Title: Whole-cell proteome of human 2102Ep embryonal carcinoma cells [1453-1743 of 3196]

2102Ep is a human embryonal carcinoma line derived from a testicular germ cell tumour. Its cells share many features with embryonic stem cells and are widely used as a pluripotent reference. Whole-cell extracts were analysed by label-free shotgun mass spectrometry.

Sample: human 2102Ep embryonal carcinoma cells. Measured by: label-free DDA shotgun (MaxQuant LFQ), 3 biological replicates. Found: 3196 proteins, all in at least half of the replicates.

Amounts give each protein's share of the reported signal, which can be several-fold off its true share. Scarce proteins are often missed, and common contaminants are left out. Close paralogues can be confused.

• CRK (Adapter molecule crk); 58 ppm
• RRS1 (Ribosome biogenesis regulatory protein homolog); 58 ppm
• SAMM50 (Sorting and assembly machinery component 50 homolog); 58 ppm
• ATP5MK (ATP synthase F(0) complex subunit k, mitochondrial); 58 ppm
• SEPTIN6 (Septin-6); 58 ppm
• TPD52 (Tumor protein D52); 58 ppm
• POLR2E (DNA-directed RNA polymerases I, II, and III subunit RPABC1); 58 ppm
• RAB10 (Ras-related protein Rab-10); 58 ppm
• PSMD9 (26S proteasome non-ATPase regulatory subunit 9); 58 ppm
• SEC11A (Signal peptidase complex catalytic subunit SEC11A); 57 ppm
• KDM1A (Lysine-specific histone demethylase 1A); 57 ppm
• THOC3 (THO complex subunit 3); 57 ppm
• EIF3J (Eukaryotic translation initiation factor 3 subunit J); 57 ppm
• SNRPG/SNRPGP15 (Small nuclear ribonucleoprotein G); 57 ppm
• ATP6V0A1 (V-type proton ATPase 116 kDa subunit a 1); 57 ppm
• MRPL4 (Large ribosomal subunit protein uL4m); 56 ppm
• PDCD6 (Programmed cell death protein 6); 56 ppm
• MAP1S (Microtubule-associated protein 1S); 56 ppm
• TBL3 (Transducin beta-like protein 3); 56 ppm
• CSTF2 (Cleavage stimulation factor subunit 2); 56 ppm
• LRP1 (Prolow-density lipoprotein receptor-related protein 1); 56 ppm
• RCN2 (Reticulocalbin-2); 56 ppm
• UFD1 (Ubiquitin recognition factor in ER-associated degradation protein 1); 56 ppm
• UBXN1 (UBX domain-containing protein 1); 56 ppm
• TOMM5 (Mitochondrial import receptor subunit TOM5 homolog); 55 ppm
• TMED2 (Transmembrane emp24 domain-containing protein 2); 55 ppm
• NUP50 (Nuclear pore complex protein Nup50); 55 ppm
• CSTF3 (Cleavage stimulation factor subunit 3); 55 ppm
• QDPR (Dihydropteridine reductase); 55 ppm
• TIPRL (TIP41-like protein); 55 ppm
• ANXA3 (Annexin A3); 55 ppm
• UBFD1 (Ubiquitin domain-containing protein UBFD1); 55 ppm
• FKBP8 (Peptidyl-prolyl cis-trans isomerase FKBP8); 55 ppm
• DNAJC7 (DnaJ homolog subfamily C member 7); 55 ppm
• CZIB (CXXC motif containing zinc binding protein); 55 ppm
• RFC5 (Replication factor C subunit 5); 55 ppm
• NACC1 (Nucleus accumbens-associated protein 1); 55 ppm
• NAXE (NAD(P)H-hydrate epimerase); 55 ppm
• ASPH (Aspartyl/asparaginyl beta-hydroxylase); 55 ppm
• CPSF1 (Cleavage and polyadenylation specificity factor subunit 1); 54 ppm
• DENR (Density-regulated protein); 54 ppm
• SEC23IP (SEC23-interacting protein); 54 ppm
• GGCT (Gamma-glutamylcyclotransferase); 54 ppm
• MT1F (Metallothionein-1F); 54 ppm
• HCCS (Holocytochrome c-type synthase); 54 ppm
• PPIH (Peptidyl-prolyl cis-trans isomerase H); 54 ppm
• SUPT6H (Transcription elongation factor SPT6); 54 ppm
• TWF1 (Twinfilin-1); 54 ppm
• PYM1 (Partner of Y14 and mago); 54 ppm
• UTP15 (U3 small nucleolar RNA-associated protein 15 homolog); 54 ppm
• RPRD1B (Regulation of nuclear pre-mRNA domain-containing protein 1B); 54 ppm
• PQBP1 (Polyglutamine-binding protein 1); 54 ppm
• ZRANB2 (Zinc finger Ran-binding domain-containing protein 2); 54 ppm
• USP11 (Ubiquitin carboxyl-terminal hydrolase 11); 54 ppm
• NDUFA13 (NADH dehydrogenase [ubiquinone] 1 alpha subcomplex subunit 13); 53 ppm
• DBNL (Drebrin-like protein); 53 ppm
• RSU1 (Ras suppressor protein 1); 53 ppm
• NDUFS2 (NADH dehydrogenase [ubiquinone] iron-sulfur protein 2, mitochondrial); 53 ppm
• ENAH (Protein enabled homolog); 53 ppm
• AK1 (Adenylate kinase isoenzyme 1); 53 ppm
• FKBP2 (Peptidyl-prolyl cis-trans isomerase FKBP2); 53 ppm
• TXLNA (Alpha-taxilin); 53 ppm
• UBE2Z (Ubiquitin-conjugating enzyme E2 Z); 53 ppm
• UBE2G1 (Ubiquitin-conjugating enzyme E2 G1); 53 ppm
• PNN (Pinin); 53 ppm
• BCLAF1 (Bcl-2-associated transcription factor 1); 53 ppm
• GLRX (Glutaredoxin-1); 53 ppm
• EMD (Emerin); 52 ppm
• ATL3 (Atlastin GTPase 3); 52 ppm
• CLTB (Clathrin light chain B); 52 ppm
• BAG2 (BAG family molecular chaperone regulator 2); 52 ppm
• ARL1 (ADP-ribosylation factor-like protein 1); 52 ppm
• SUGT1 (Protein SGT1 homolog); 52 ppm
• DAP3 (Small ribosomal subunit protein mS29); 52 ppm
• HIBADH (3-hydroxyisobutyrate dehydrogenase, mitochondrial); 52 ppm
• HK2 (Hexokinase-2); 52 ppm
• VPS4B (Vacuolar protein sorting-associated protein 4B); 52 ppm
• CA2 (Carbonic anhydrase 2); 52 ppm
• LETM1 (Mitochondrial proton/calcium exchanger protein); 52 ppm
• PDZD11 (PDZ domain-containing protein 11); 52 ppm
• PPIF (Peptidyl-prolyl cis-trans isomerase F, mitochondrial); 51 ppm
• CSRP1 (Cysteine and glycine-rich protein 1); 51 ppm
• GRWD1 (Glutamate-rich WD repeat-containing protein 1); 51 ppm
• PGM3 (Phosphoacetylglucosamine mutase); 51 ppm
• NOL9 (Polynucleotide 5'-hydroxyl-kinase NOL9); 51 ppm
• CSNK2A2 (Casein kinase II subunit alpha'); 51 ppm
• AK3 (GTP:AMP phosphotransferase AK3, mitochondrial); 51 ppm
• TIMP1 (Metalloproteinase inhibitor 1); 51 ppm
• CNTNAP1 (Contactin-associated protein 1); 51 ppm
• PCK2 (Phosphoenolpyruvate carboxykinase [GTP], mitochondrial); 51 ppm
• SNX6 (Sorting nexin-6); 51 ppm
• SMAD2/SMAD3 (Mothers against decapentaplegic homolog 2); 51 ppm
• ARPC5 (Actin-related protein 2/3 complex subunit 5); 51 ppm
• FLOT1 (Flotillin-1); 51 ppm
• COPG2 (Coatomer subunit gamma-2); 51 ppm
• SEC24A (Protein transport protein Sec24A); 51 ppm
• SMCHD1 (Structural maintenance of chromosomes flexible hinge domain-containing protein 1); 51 ppm
• RAB21 (Ras-related protein Rab-21); 50 ppm
• GSTM2 (Glutathione S-transferase Mu 2); 50 ppm
• MARCKS (Myristoylated alanine-rich C-kinase substrate); 50 ppm
• ADI1 (Acireductone dioxygenase); 50 ppm
• POLDIP3 (Polymerase delta-interacting protein 3); 50 ppm
• IFITM2 (Interferon-induced transmembrane protein 2); 50 ppm
• GJA1 (Gap junction alpha-1 protein); 50 ppm
• TSNAX (Translin-associated protein X); 50 ppm
• RRAGA/RRAGB (Ras-related GTP-binding protein A); 50 ppm
• NTPCR (Cancer-related nucleoside-triphosphatase); 50 ppm
• TMCO1 (Calcium load-activated calcium channel); 50 ppm
• CNP (2',3'-cyclic-nucleotide 3'-phosphodiesterase); 50 ppm
• ECH1 (Delta(3,5)-Delta(2,4)-dienoyl-CoA isomerase, mitochondrial); 49 ppm
• FAM50A (Protein FAM50A); 49 ppm
• TP53I3 (Quinone oxidoreductase PIG3); 49 ppm
• SLC25A1 (Tricarboxylate transport protein, mitochondrial); 49 ppm
• STX4 (Syntaxin-4); 49 ppm, detected in 2 of 3
• PFDN2 (Prefoldin subunit 2); 49 ppm
• GNG5 (Guanine nucleotide-binding protein G(I)/G(S)/G(O) subunit gamma-5); 49 ppm
• MYCBP (c-Myc-binding protein); 49 ppm
• CHTOP (Chromatin target of PRMT1 protein); 49 ppm
• LAMB1 (Laminin subunit beta-1); 49 ppm
• STT3B (Dolichyl-diphosphooligosaccharide--protein glycosyltransferase subunit STT3B); 49 ppm
• KIF2C (Kinesin-like protein KIF2C); 49 ppm
• ATOX1 (Copper transport protein ATOX1); 49 ppm
• DHX30 (ATP-dependent RNA helicase DHX30); 49 ppm
• SEH1L (Nucleoporin SEH1); 49 ppm
• PTRH2 (Peptidyl-tRNA hydrolase 2, mitochondrial); 49 ppm
• CLDN6 (Claudin-6); 49 ppm
• TSFM (Elongation factor Ts, mitochondrial); 49 ppm
• RANBP3 (Ran-binding protein 3); 49 ppm
• AGPS (Alkyldihydroxyacetonephosphate synthase, peroxisomal); 48 ppm
• GLG1 (Golgi apparatus protein 1); 48 ppm
• TRIP10 (Cdc42-interacting protein 4); 48 ppm
• PMPCB (Mitochondrial-processing peptidase subunit beta); 48 ppm
• RIF1 (Telomere-associated protein RIF1); 48 ppm
• PXN (Paxillin); 48 ppm
• IDI1 (Isopentenyl-diphosphate Delta-isomerase 1); 48 ppm
• KYAT3 (Kynurenine--oxoglutarate transaminase 3); 48 ppm
• ACOT13 (Acyl-coenzyme A thioesterase 13); 48 ppm
• HSPBP1 (Hsp70-binding protein 1); 47 ppm
• WDR18 (WD repeat-containing protein 18); 47 ppm
• PPP3CA (Protein phosphatase 3 catalytic subunit alpha); 47 ppm, detected in 2 of 3
• SF3B6 (Splicing factor 3B subunit 6); 47 ppm
• PNO1 (RNA-binding protein PNO1); 47 ppm
• NAA50 (N-alpha-acetyltransferase 50); 47 ppm
• BAZ1B (Tyrosine-protein kinase BAZ1B); 47 ppm
• NDUFA5 (NADH dehydrogenase [ubiquinone] 1 alpha subcomplex subunit 5); 47 ppm
• POLD1 (DNA polymerase delta catalytic subunit); 47 ppm
• LSM8 (U6 snRNA-associated Sm-like protein LSm8); 46 ppm
• CISD1 (CDGSH iron-sulfur domain-containing protein 1); 46 ppm
• MTX2 (Metaxin-2); 46 ppm
• YTHDC1 (YTH domain-containing protein 1); 46 ppm
• DAD1 (Dolichyl-diphosphooligosaccharide--protein glycosyltransferase subunit DAD1); 46 ppm
• CUL4A (Cullin-4A); 46 ppm
• BMS1 (Ribosome biogenesis protein BMS1 homolog); 46 ppm
• RFC4 (Replication factor C subunit 4); 46 ppm
• UQCRFS1/UQCRFS1P1 (Cytochrome b-c1 complex subunit Rieske, mitochondrial); 46 ppm
• ATP2B4 (Plasma membrane calcium-transporting ATPase 4); 46 ppm
• AP2A2 (AP-2 complex subunit alpha-2); 46 ppm
• LRRC40 (Leucine-rich repeat-containing protein 40); 46 ppm
• UTP4 (U3 small nucleolar RNA-associated protein 4 homolog); 45 ppm
• CPT1A (Carnitine O-palmitoyltransferase 1, liver isoform); 45 ppm
• CUL3 (Cullin-3); 45 ppm
• BAX (Apoptosis regulator BAX); 45 ppm
• HEBP1 (Heme-binding protein 1); 45 ppm
• LAMTOR3 (Ragulator complex protein LAMTOR3); 45 ppm
• NUP98 (Nuclear pore complex protein Nup98-Nup96); 45 ppm
• GSTK1 (Glutathione S-transferase kappa 1); 45 ppm
• SRPRB (Signal recognition particle receptor subunit beta); 45 ppm
• NUP54 (Nucleoporin p54); 45 ppm
• SCRIB (Protein scribble homolog); 45 ppm
• ACBD3 (Golgi resident protein GCP60); 45 ppm
• LGMN (Legumain); 45 ppm
• PRPF31 (U4/U6 small nuclear ribonucleoprotein Prp31); 45 ppm
• ISOC2 (Isochorismatase domain-containing protein 2); 45 ppm, detected in 2 of 3
• CBX1 (Chromobox protein homolog 1); 45 ppm
• HMOX2 (Heme oxygenase 2); 45 ppm
• TEX10 (Testis-expressed protein 10); 45 ppm
• GFM1 (Elongation factor G, mitochondrial); 45 ppm
• CHMP4B (Charged multivesicular body protein 4b); 45 ppm
• RPF2 (Ribosome production factor 2 homolog); 44 ppm
• YTHDF2 (YTH domain-containing family protein 2); 44 ppm
• CDV3 (Protein CDV3 homolog); 44 ppm
• WDR82 (WD repeat-containing protein 82); 44 ppm
• GRSF1 (G-rich sequence factor 1); 44 ppm
• DHTKD1 (2-oxoadipate dehydrogenase complex component E1); 44 ppm
• ATP6V1E1 (V-type proton ATPase subunit E 1); 44 ppm
• NIF3L1 (NIF3-like protein 1); 44 ppm
• PYCR1 (Pyrroline-5-carboxylate reductase 1, mitochondrial); 44 ppm
• TOR1AIP1 (Torsin-1A-interacting protein 1); 44 ppm
• CASP3 (Caspase-3); 44 ppm
• COMT (Catechol O-methyltransferase); 44 ppm
• RPS6KA1 (Ribosomal protein S6 kinase alpha-1); 44 ppm
• ARL8B (ADP-ribosylation factor-like protein 8B); 43 ppm
• ATP5ME (ATP synthase F(0) complex subunit e, mitochondrial); 43 ppm
• ATP6V1C1 (V-type proton ATPase subunit C 1); 43 ppm
• BLVRA (Biliverdin reductase A); 43 ppm
• HSPA14 (Heat shock 70 kDa protein 14); 43 ppm
• OCIAD1 (OCIA domain-containing protein 1); 43 ppm
• NDUFV1 (NADH dehydrogenase [ubiquinone] flavoprotein 1, mitochondrial); 43 ppm
• COPS8 (COP9 signalosome complex subunit 8); 43 ppm
• MYL1/MYL3 (Myosin light chain 1/3, skeletal muscle isoform); 43 ppm
• PUM3 (Pumilio homolog 3); 43 ppm
• PPID (Peptidyl-prolyl cis-trans isomerase D); 43 ppm
• NDUFA10 (NADH dehydrogenase [ubiquinone] 1 alpha subcomplex subunit 10, mitochondrial); 43 ppm
• DST (Dystonin); 43 ppm
• PURA (Transcriptional activator protein Pur-alpha); 43 ppm
• SLC25A24 (Mitochondrial adenyl nucleotide antiporter SLC25A24); 43 ppm
• TMEM205 (Transmembrane protein 205); 43 ppm
• RPL38 (Large ribosomal subunit protein eL38); 43 ppm
• ALDH3A2 (Aldehyde dehydrogenase family 3 member A2); 43 ppm
• CNOT9 (CCR4-NOT transcription complex subunit 9); 42 ppm
• CUL4B (Cullin-4B); 42 ppm
• CPOX (Oxygen-dependent coproporphyrinogen-III oxidase, mitochondrial); 42 ppm
• PAPSS1 (Bifunctional 3'-phosphoadenosine 5'-phosphosulfate synthase 1); 42 ppm
• SF3B4 (Splicing factor 3B subunit 4); 42 ppm
• SMARCB1 (SWI/SNF-related matrix-associated actin-dependent regulator of chromatin subfamily B member 1); 42 ppm
• STAG2 (Cohesin subunit SA-2); 42 ppm
• MRPL49 (Large ribosomal subunit protein mL49); 42 ppm
• CAMK2D (Calcium/calmodulin-dependent protein kinase type II subunit delta); 42 ppm
• RPL7L1 (Ribosomal protein uL30-like); 42 ppm
• PPP2R5D (Serine/threonine-protein phosphatase 2A 56 kDa regulatory subunit delta isoform); 41 ppm
• PPIL1 (Peptidyl-prolyl cis-trans isomerase-like 1); 41 ppm
• GORASP2 (Golgi reassembly-stacking protein 2); 41 ppm
• MMP14 (Matrix metalloproteinase-14); 41 ppm, detected in 2 of 3
• ZMYND8 (Zinc finger MYND-type containing 8); 41 ppm
• RTCA (RNA 3'-terminal phosphate cyclase); 41 ppm
• HP1BP3 (Heterochromatin protein 1-binding protein 3); 41 ppm, detected in 2 of 3
• STRBP (Spermatid perinuclear RNA-binding protein); 41 ppm
• HEXA (Beta-hexosaminidase subunit alpha); 41 ppm
• COPS5 (COP9 signalosome complex subunit 5); 41 ppm
• LSM3 (U6 snRNA-associated Sm-like protein LSm3); 40 ppm
• GBF1 (Golgi-specific brefeldin A-resistance guanine nucleotide exchange factor 1); 40 ppm
• CUL2 (Cullin-2); 40 ppm
• NAA25 (N-alpha-acetyltransferase 25, NatB auxiliary subunit); 40 ppm
• ASAH1 (Acid ceramidase); 40 ppm
• ILVBL (2-hydroxyacyl-CoA lyase 2); 40 ppm
• EBNA1BP2 (Probable rRNA-processing protein EBP2); 40 ppm
• ZC3HAV1 (Zinc finger CCCH-type antiviral protein 1); 40 ppm
• CERT1 (Ceramide transfer protein); 40 ppm
• AP1M2 (AP-1 complex subunit mu-2); 40 ppm
• FADS2 (Acyl-CoA 6-desaturase); 40 ppm
• PDLIM7 (PDZ and LIM domain protein 7); 40 ppm
• NUCB1 (Nucleobindin-1); 40 ppm
• ASH2L (Set1/Ash2 histone methyltransferase complex subunit ASH2); 40 ppm
• SMN1 (Survival motor neuron protein); 40 ppm
• FMR1 (Fragile X messenger ribonucleoprotein 1); 40 ppm
• RPP30 (Ribonuclease P protein subunit p30); 39 ppm
• ARPC5L (Actin-related protein 2/3 complex subunit 5-like protein); 39 ppm
• MCMBP (Mini-chromosome maintenance complex-binding protein); 39 ppm
• SUPT5H (Transcription elongation factor SPT5); 39 ppm
• SUMO1 (Small ubiquitin-related modifier 1); 39 ppm, detected in 2 of 3
• PPIG (Peptidyl-prolyl cis-trans isomerase G); 39 ppm
• MARK3/MARK1 (MAP/microtubule affinity-regulating kinase 3); 39 ppm
• TES (Testin); 39 ppm
• SYMPK (Symplekin); 39 ppm
• OGFOD1 (Prolyl 3-hydroxylase OGFOD1); 39 ppm
• RAB3GAP1 (Rab3 GTPase-activating protein catalytic subunit); 39 ppm
• TPM3 (Tropomyosin alpha-3 chain); 38 ppm
• SRSF11 (Serine/arginine-rich splicing factor 11); 38 ppm
• SPCS2 (Signal peptidase complex subunit 2); 38 ppm
• TACO1 (Translational activator of cytochrome c oxidase 1); 38 ppm
• SULT1A4/SULT1A3 (Sulfotransferase 1A4); 38 ppm
• CSNK1A1 (Casein kinase I isoform alpha); 38 ppm
• PPP6C (Serine/threonine-protein phosphatase 6 catalytic subunit); 38 ppm
• CLUH (Clustered mitochondria protein homolog); 38 ppm
• BUD31 (Protein BUD31 homolog); 38 ppm
• NDUFB9 (NADH dehydrogenase [ubiquinone] 1 beta subcomplex subunit 9); 38 ppm
• NCSTN (Nicastrin); 38 ppm
• DDX54 (ATP-dependent RNA helicase DDX54); 38 ppm
• SNW1 (SNW domain-containing protein 1); 38 ppm
• ITPA (Inosine triphosphate pyrophosphatase); 38 ppm
• AP3M1 (AP-3 complex subunit mu-1); 38 ppm
• COX7A2 (Cytochrome c oxidase subunit 7A2, mitochondrial); 38 ppm
• HSBP1 (Heat shock factor-binding protein 1); 38 ppm
• PAIP1 (Polyadenylate-binding protein-interacting protein 1); 38 ppm
• SMC4 (Structural maintenance of chromosomes protein 4); 38 ppm
• RBM10 (RNA-binding protein 10); 38 ppm
• STAB1 (Stabilin-1); 38 ppm
• ALDH1B1 (Aldehyde dehydrogenase X, mitochondrial); 37 ppm
• RBX1 (E3 ubiquitin-protein ligase RBX1); 37 ppm
• CDH1 (Cadherin-1); 37 ppm
• EMC7 (Endoplasmic reticulum membrane protein complex subunit 7); 37 ppm
• CPSF3 (Cleavage and polyadenylation specificity factor subunit 3); 37 ppm
• POLR1C (DNA-directed RNA polymerases I and III subunit RPAC1); 37 ppm
• GNL1 (Guanine nucleotide-binding protein-like 1); 37 ppm
• NUP43 (Nucleoporin Nup43); 37 ppm
• GM2A (Ganglioside GM2 activator); 37 ppm
• LSS (Lanosterol synthase); 37 ppm
• POLR2H (DNA-directed RNA polymerases I, II, and III subunit RPABC3); 37 ppm, detected in 2 of 3
• THOC6 (THO complex subunit 6); 37 ppm
• UBE2A (Ubiquitin-conjugating enzyme E2 A); 37 ppm
• KIF11 (Kinesin-like protein KIF11); 37 ppm